## MAP2K1 – Dual specificity mitogen-activated protein kinase kinase 1 in Sus scrofa

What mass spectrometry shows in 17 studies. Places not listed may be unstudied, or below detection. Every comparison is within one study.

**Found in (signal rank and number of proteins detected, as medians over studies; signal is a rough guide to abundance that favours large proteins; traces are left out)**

* cerebral cortex [rank 240 of 4600 (1 study)]
* caudate nucleus [rank 400 of 5100 (1 study)]
* skeletal muscle [rank 740 of 3000 (1 study)]
* endometrium [rank 1100 of 5100 (1 study)]
* lung [rank 1400 of 6100 (1 study)]
* liver [rank 1400 of 5600 (1 study)]
* anterior pituitary cells [rank 1600 of 6400 (1 study)]
* left ventricle [rank 1400 of 5000 (1 study)]
* pancreatic ductal organoids [rank 2000 of 8300 (1 study)]
* longissimus dorsi muscle [rank 1500 of 5100 (1 study)]
* right ventricle [rank 1700 of 5000 (1 study)]
* kidney [rank 1400 of 3300 (1 study)]
* right atrium [rank 2000 of 5200 (1 study)]
* left atrium [rank 2000 of 5200 (1 study)]
* pituitary gland [rank 2500 of 6400 (1 study)]
* heart left ventricle [rank 2000 of 3500 (1 study)]
* duodenum [rank 2100 of 3500 (1 study)]
* pancreas [rank 2900 of 6500 (2 studies, 1900 to 3900)]
* lung [rank 2500 of 4600 (1 study)]
* lung lower lobe [rank 2100 of 3200 (1 study)]
* cecum [rank 2400 of 3500 (1 study)]
* proximal colon [rank 2400 of 3500 (1 study)]

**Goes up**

* 6 months vs 0 months old, small-body Lijiang pigs [longissimus dorsi muscle of small-body Lijiang pigs]: 1.9-fold (n=3)